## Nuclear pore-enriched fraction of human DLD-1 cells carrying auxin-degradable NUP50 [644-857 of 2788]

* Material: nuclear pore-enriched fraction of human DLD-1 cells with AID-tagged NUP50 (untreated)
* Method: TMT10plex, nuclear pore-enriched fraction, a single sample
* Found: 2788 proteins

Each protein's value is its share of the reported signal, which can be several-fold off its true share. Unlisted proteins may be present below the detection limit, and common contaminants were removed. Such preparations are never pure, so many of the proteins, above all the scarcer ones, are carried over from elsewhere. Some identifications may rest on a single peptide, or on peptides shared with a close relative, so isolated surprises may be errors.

rank	gene name	description	abundance (ppm)	known location
644	RAN	GTP-binding nuclear protein Ran	180	nucleus and cytoplasm
645	PRRC2C	Protein PRRC2C	180	cytoplasm and stress granule
646	KDM2A	Lysine-specific demethylase 2A	180	nucleus and nucleoplasm
647	KDM1B	Lysine-specific histone demethylase 2	180	nucleus and chromosome
648	ANK3	Ankyrin-3	180	cytoplasm and cytoskeleton
649	ITPRID2	Protein ITPRID2	180	cytoplasm
650	RING1	E3 ubiquitin-protein ligase RING1	180	nucleus
651	TXLNA	Alpha-taxilin	180	
652	NOP14	Nucleolar protein 14	180	nucleus and nucleolus
653	RBM27	RNA-binding protein 27	180	cytoplasm and nucleus
654	SARG	Specifically androgen-regulated gene protein	180	cytoplasm
655	SRSF6	Serine/arginine-rich splicing factor 6	180	nucleus
656	RGPD5	RANBP2-like and GRIP domain-containing protein 5/6	180	cytoplasm
657	HIP1R	Huntingtin-interacting protein 1-related protein	180	cytoplasm and perinuclear region
658	HMGA1	High mobility group protein HMG-I/HMG-Y	180	nucleus and chromosome
659	PYCR1	Pyrroline-5-carboxylate reductase 1, mitochondrial	180	mitochondrion
660	ABI1	Abl interactor 1	180	cytoplasm and nucleus
661	PHIP	PH-interacting protein	170	nucleus
662	PDLIM2	PDZ and LIM domain protein 2	170	cytoplasm and nucleus
663	PDLIM5	PDZ and LIM domain protein 5	170	postsynaptic density and presynapse
664	TGFBI	Transforming growth factor-beta-induced protein ig-h3	170	secreted and extracellular space
665	PIN4	Peptidyl-prolyl cis-trans isomerase NIMA-interacting 4	170	nucleus and nucleolus
666	PDLIM7	PDZ and LIM domain protein 7	170	cytoplasm and cytoskeleton
667	PWP1	Periodic tryptophan protein 1 homolog	170	nucleus and nucleolus
668	HP1BP3	Heterochromatin protein 1-binding protein 3	170	nucleus and chromosome
669	MED16	Mediator of RNA polymerase II transcription subunit 16	170	nucleus
670	PRPF38B	Pre-mRNA-splicing factor 38B	170	nucleus
671	MTA3	Metastasis-associated protein MTA3	170	nucleus and cytoplasm
672	CSRP2	Cysteine and glycine-rich protein 2	170	nucleus
673	DRG1	Developmentally-regulated GTP-binding protein 1	170	nucleus and cytoplasm
674	BRD8	Bromodomain-containing protein 8	170	nucleus
675	AIFM1	Apoptosis-inducing factor 1, mitochondrial	170	mitochondrion and cytoplasm
676	EIF2AK2	Interferon-induced, double-stranded RNA-activated protein kinase	170	cytoplasm and nucleus
677	GDF15	Growth/differentiation factor 15	170	secreted
678	RSBN1L	Lysine-specific demethylase RSBN1L	170	nucleus
679	TLK2	Serine/threonine-protein kinase tousled-like 2	170	nucleus and nucleoplasm
680	CBX3	Chromobox protein homolog 3	170	nucleus
681	CLU	Clusterin	170	secreted and cytoplasm
682	HSPB1	Heat shock protein beta-1	170	cytoplasm and nucleus
683	GNL3	Guanine nucleotide-binding protein-like 3	160	nucleus and nucleolus
684	YARS2	Tyrosine--tRNA ligase, mitochondrial	160	mitochondrion
685	VAPA	Vesicle-associated membrane protein-associated protein A	160	endoplasmic reticulum and cell membrane
686	LRWD1	Leucine-rich repeat and WD repeat-containing protein 1	160	nucleus and chromosome
687	H2BC12	Histone H2B type 1-K	160	nucleus and chromosome
688	CHD3	Chromodomain-helicase-DNA-binding protein 3	160	nucleus and pml body
689	SORBS2	Sorbin and SH3 domain-containing protein 2	160	cytoplasm and perinuclear region
690	DDX52	Probable ATP-dependent RNA helicase DDX52	160	nucleus and nucleolus
691	DPYSL2	Dihydropyrimidinase-related protein 2	160	cytoplasm and cytosol
692	AHCTF1	Protein ELYS	160	cytoplasm and nucleus
693	ABCE1	ATP-binding cassette sub-family E member 1	160	cytoplasm and mitochondrion
694	WDR89	WD repeat-containing protein 89	160	
695	CCAR1	Cell division cycle and apoptosis regulator protein 1	160	cytoplasm and perinuclear region
696	DNAJC2	DnaJ homolog subfamily C member 2	160	nucleus and cytoplasm
697	NFRKB	Nuclear factor related to kappa-B-binding protein	160	nucleus
698	POLR1G	DNA-directed RNA polymerase I subunit RPA34	160	nucleus and nucleolus
699	AAAS	Aladin	160	nucleus and nuclear pore complex
700	SRSF4	Serine/arginine-rich splicing factor 4	160	nucleus
701	MLLT3	Protein AF-9	160	nucleus and chromosome
702	SRSF9	Serine/arginine-rich splicing factor 9	160	nucleus
703	PDS5A	Sister chromatid cohesion protein PDS5 homolog A	160	nucleus
704	SORBS1	Sorbin and SH3 domain-containing protein 1	160	cell junction and adherens junction
705	UTP18	U3 small nucleolar RNA-associated protein 18 homolog	160	nucleus and nucleolus
706	RBPJ	Recombining binding protein suppressor of hairless	160	nucleus and cytoplasm
707	CEP170B	Centrosomal protein of 170 kDa protein B	160	cytoplasm and cytoskeleton
708	POP1	Ribonucleases P/MRP protein subunit POP1	160	nucleus and nucleolus
709	MYO5B	Unconventional myosin-Vb	160	cytoplasm
710	RRP8	Ribosomal RNA-processing protein 8	160	nucleus and nucleolus
711	VASP	Vasodilator-stimulated phosphoprotein	160	cytoplasm and cytoskeleton
712	SPATS2L	SPATS2-like protein	160	cytoplasm and nucleus
713	TCF20	Transcription factor 20	150	nucleus
714	HNRNPH1	Heterogeneous nuclear ribonucleoprotein H	150	nucleus and nucleoplasm
715	SPECC1L	Cytospin-A	150	cytoplasm and cytoskeleton
716	VDAC1	Non-selective voltage-gated ion channel VDAC1	150	mitochondrion and cell membrane
717	CDC73	Parafibromin	150	nucleus
718	RBM8A	RNA-binding protein 8A	150	nucleus and cytoplasm
719	POLR2A	DNA-directed RNA polymerase II subunit RPB1	150	
720	CBX4	E3 SUMO-protein ligase CBX4	150	nucleus
721	RPS19	Small ribosomal subunit protein eS19	150	cytoplasm and nucleus
722	PAXBP1	PAX3- and PAX7-binding protein 1	150	nucleus
723	DDX3Y	ATP-dependent RNA helicase DDX3Y	150	cytoplasm and nucleus
724	DDX24	ATP-dependent RNA helicase DDX24	150	cytoplasm and nucleus
725	RPL10A	Large ribosomal subunit protein uL1	150	cytoplasm
726	DLG5	Disks large homolog 5	150	cell junction and cell membrane
727	PPIL1	Peptidyl-prolyl cis-trans isomerase-like 1	150	nucleus
728	NELFE	Negative elongation factor E	150	nucleus and chromosome
729	ALPP	Alkaline phosphatase, placental type	150	cell membrane
730	DOCK7	Dedicator of cytokinesis protein 7	150	cell projection and axon
731	SRSF11	Serine/arginine-rich splicing factor 11	150	nucleus
732	SPECC1	Cytospin-B	150	nucleus and membrane
733	MAP1S	Microtubule-associated protein 1S	150	nucleus and cytoplasm
734	MTDH	Protein LYRIC	150	endoplasmic reticulum and nucleus
735	RBM15B	Putative RNA-binding protein 15B	150	nucleus and nucleoplasm
736	KARS1	Lysine--tRNA ligase	150	cytoplasm and cytosol
737	MAGI3	Membrane-associated guanylate kinase, WW and PDZ domain-containing protein 3	150	cell membrane and cell junction
738	MIOS	GATOR2 complex protein MIOS	150	lysosome
739	EHMT1	Histone-lysine N-methyltransferase EHMT1	150	nucleus and chromosome
740	SUN1	SUN domain-containing protein 1	150	nucleus
741	DHX57	Putative ATP-dependent RNA helicase DHX57	150	
742	UTP3	Something about silencing protein 10	150	nucleus and nucleolus
743	IMMT	MICOS complex subunit MIC60	150	mitochondrion
744	SRRT	Serrate RNA effector molecule homolog	150	nucleus and nucleoplasm
745	CSNK1E	Casein kinase I isoform epsilon	140	cytoplasm and nucleus
746	CSNK1G3	Casein kinase I isoform gamma-3	140	cytoplasm
747	YY1	Transcriptional repressor protein YY1	140	nucleus
748	RPL23	Large ribosomal subunit protein uL14	140	cytoplasm
749	CABIN1	Calcineurin-binding protein cabin-1	140	nucleus
750	EHMT2	Histone-lysine N-methyltransferase EHMT2	140	nucleus and chromosome
751	KIFC1	Kinesin-like protein KIFC1	140	nucleus and cytoplasm
752	DAZAP1	DAZ-associated protein 1	140	cytoplasm and nucleus
753	METAP2	Methionine aminopeptidase 2	140	cytoplasm
754	ACTR1A	Alpha-centractin	140	cytoplasm and cytoskeleton
755	TNC	Tenascin	140	secreted and extracellular space
756	WIZ	Protein Wiz	140	nucleus
757	PALS1	Protein PALS1	140	Golgi and cell membrane
758	MYOF	Myoferlin	140	cell membrane and nucleus
759	ESF1	ESF1 homolog	140	nucleus and nucleolus
760	DOCK6	Dedicator of cytokinesis protein 6	140	cytoplasm and perinuclear region
761	CDCP1	CUB domain-containing protein 1	140	cell membrane and secreted
762	NOC2L	Nucleolar complex protein 2 homolog	140	nucleus and nucleoplasm
763	WASL	Actin nucleation-promoting factor WASL	140	cytoplasm and cytoskeleton
764	MARK2	Serine/threonine-protein kinase MARK2	140	cell membrane and cytoplasm
765	NSMCE4A	Non-structural maintenance of chromosomes element 4 homolog A	140	nucleus and chromosome
766	MTHFD2	Bifunctional methylenetetrahydrofolate dehydrogenase/cyclohydrolase, mitochondrial	140	mitochondrion
767	RUNX2	Runt-related transcription factor 2	140	nucleus and cytoplasm
768	ZBTB7B	Zinc finger and BTB domain-containing protein 7B	140	nucleus
769	ELOA	Elongin-A	140	nucleus
770	CAST	Calpastatin	140	
771	BRD1	Bromodomain-containing protein 1	140	nucleus and chromosome
772	NMT1	Glycylpeptide N-tetradecanoyltransferase 1	140	cytoplasm and cytosol
773	ANAPC1	Anaphase-promoting complex subunit 1	140	
774	RPS11	Small ribosomal subunit protein uS17	140	cytoplasm and nucleus
775	TBL1XR1	F-box-like/WD repeat-containing protein TBL1XR1	140	nucleus
776	TAF9	Transcription initiation factor TFIID subunit 9	140	nucleus
777	TENT4B	Terminal nucleotidyltransferase 4B	140	nucleus and nucleolus
778	CHAF1A	Chromatin assembly factor 1 subunit A	140	nucleus
779	PAF1	RNA polymerase II-associated factor 1 homolog	140	nucleus
780	CPSF4	Cleavage and polyadenylation specificity factor subunit 4	140	nucleus
781	CSNK1A1	Casein kinase I isoform alpha	140	cytoplasm and cytoskeleton
782	DDX27	Probable ATP-dependent RNA helicase DDX27	140	
783	ENO1	Alpha-enolase	140	cytoplasm and cell membrane
784	ZC3HAV1	Zinc finger CCCH-type antiviral protein 1	130	cytoplasm and nucleus
785	UIMC1	BRCA1-A complex subunit RAP80	130	nucleus
786	GLYR1	Cytokine-like nuclear factor N-PAC	130	nucleus and chromosome
787	SIPA1L3	Signal-induced proliferation-associated 1-like protein 3	130	apical cell membrane
788	RPL24	Large ribosomal subunit protein eL24	130	cytoplasm
789	CWC22	Pre-mRNA-splicing factor CWC22 homolog	130	nucleus
790	MATR3	Matrin-3	130	nucleus
791	FAM120A	Constitutive coactivator of PPAR-gamma-like protein 1	130	cytoplasm and cell membrane
792	SUMO3	Small ubiquitin-related modifier 3	130	cytoplasm and nucleus
793	NEBL	Nebulette	130	cytoplasm
794	SCRIB	Protein scribble homolog	130	cell membrane and cell junction
795	RBMXL1	RNA binding motif protein, X-linked-like-1	130	nucleus
796	PPIL2	RING-type E3 ubiquitin-protein ligase PPIL2	130	nucleus
797	HMGN1	Non-histone chromosomal protein HMG-14	130	nucleus and cytoplasm
798	NSMCE2	E3 SUMO-protein ligase NSE2	130	nucleus and chromosome
799	TWF1	Twinfilin-1	130	cytoplasm and cytoskeleton
800	ARHGAP32	Rho GTPase-activating protein 32	130	postsynaptic density and cell projection
801	SRPK1	SRSF protein kinase 1	130	cytoplasm and nucleus
802	SREK1	Splicing regulatory glutamine/lysine-rich protein 1	130	nucleus
803	PHC2	Polyhomeotic-like protein 2	130	nucleus
804	RPN1	Dolichyl-diphosphooligosaccharide--protein glycosyltransferase subunit 1	130	endoplasmic reticulum and melanosome
805	MAP4K4	Mitogen-activated protein kinase kinase kinase kinase 4	130	cytoplasm
806	GTF2H1	General transcription factor IIH subunit 1	130	nucleus
807	CRAT	Carnitine O-acetyltransferase	130	endoplasmic reticulum and peroxisome
808	COIL	Coilin	130	nucleus and cajal body
809	RSBN1	Lysine-specific demethylase 9	130	nucleus
810	TRMT1L	tRNA (guanine(27)-N(2))-dimethyltransferase	130	nucleus and nucleolus
811	TFCP2	Alpha-globin transcription factor CP2	130	nucleus
812	MVP	Major vault protein	130	cytoplasm and nucleus
813	LRRC47	Leucine-rich repeat-containing protein 47	130	
814	THYN1	Thymocyte nuclear protein 1	120	nucleus
815	YTHDC2	3'-5' RNA helicase YTHDC2	120	cytoplasm and perinuclear region
816	ZNF592	Zinc finger protein 592	120	nucleus
817	DCAF13	DDB1- and CUL4-associated factor 13	120	nucleus and nucleolus
818	TXLNG	Gamma-taxilin	120	nucleus and cytoplasm
819	KPNB1	Importin subunit beta-1	120	cytoplasm and nucleus
820	NUFIP2	FMR1-interacting protein NUFIP2	120	nucleus and cytoplasm
821	DNAJA1	DnaJ homolog subfamily A member 1	120	membrane and cytoplasm
822	FASN	Fatty acid synthase	120	cytoplasm and melanosome
823	SHROOM3	Protein Shroom3	120	cell junction and adherens junction
824	ITPR3	Inositol 1,4,5-trisphosphate-gated calcium channel ITPR3	120	endoplasmic reticulum and cytoplasmic vesicle
825	WIPF2	WAS/WASL-interacting protein family member 2	120	cytoplasm and cytoskeleton
826	EIF2S1	Eukaryotic translation initiation factor 2 subunit 1	120	cytoplasm and stress granule
827	MED13L	Mediator of RNA polymerase II transcription subunit 13-like	120	nucleus
828	MBD2	Methyl-CpG-binding domain protein 2	120	nucleus and chromosome
829	PPP1R12C	Protein phosphatase 1 regulatory subunit 12C	120	cytoplasm and cytoskeleton
830	GRWD1	Glutamate-rich WD repeat-containing protein 1	120	nucleus and nucleolus
831	TUBA1C	Tubulin alpha-1C chain	120	cytoplasm and cytoskeleton
832	ENAH	Protein enabled homolog	120	cytoplasm and cytoskeleton
833	CALD1	Caldesmon	120	cytoplasm and cytoskeleton
834	CDC27	Cell division cycle protein 27 homolog	120	nucleus and cytoplasm
835	SRSF10	Serine/arginine-rich splicing factor 10	120	nucleus and cytoplasm
836	RTF1	RNA polymerase-associated protein RTF1 homolog	120	nucleus and nucleoplasm
837	TXNIP	Thioredoxin-interacting protein	120	cytoplasm and nucleus
838	SMARCB1	SWI/SNF-related matrix-associated actin-dependent regulator of chromatin subfamily B member 1	120	nucleus
839	WAC	WW domain-containing adapter protein with coiled-coil	120	nucleus
840	NARS1	Asparagine--tRNA ligase, cytoplasmic	120	cytoplasm
841	MYO5A	Unconventional myosin-Va	120	
842	ACAT1	Acetyl-CoA acetyltransferase, mitochondrial	120	mitochondrion
843	KANSL1	KAT8 regulatory NSL complex subunit 1	120	nucleus and chromosome
844	CD2BP2	CD2 antigen cytoplasmic tail-binding protein 2	120	cytoplasm and nucleus
845	MOGS	Mannosyl-oligosaccharide glucosidase	120	endoplasmic reticulum
846	LIN54	Protein lin-54 homolog	120	nucleus
847	ZNF687	Zinc finger protein 687	120	cytoplasm and nucleus
848	PRDX2	Peroxiredoxin-2	120	cytoplasm
849	FARP1	FERM, ARHGEF and pleckstrin domain-containing protein 1	120	cell membrane and synapse
850	EMC1	ER membrane protein complex subunit 1	120	endoplasmic reticulum
851	ACLY	ATP-citrate synthase	120	cytoplasm and cytosol
852	CALR	Calreticulin	120	endoplasmic reticulum and cytoplasm
853	BUD13	BUD13 homolog	120	nucleus
854	JMJD1C	Probable JmjC domain-containing histone demethylation protein 2C	120	nucleus
855	NHERF2	Na(+)/H(+) exchange regulatory cofactor NHE-RF2	120	endomembrane system and nucleus
856	DNAJB1	DnaJ homolog subfamily B member 1	120	cytoplasm and nucleus
857	UTRN	Utrophin	120	postsynaptic cell membrane and cytoplasm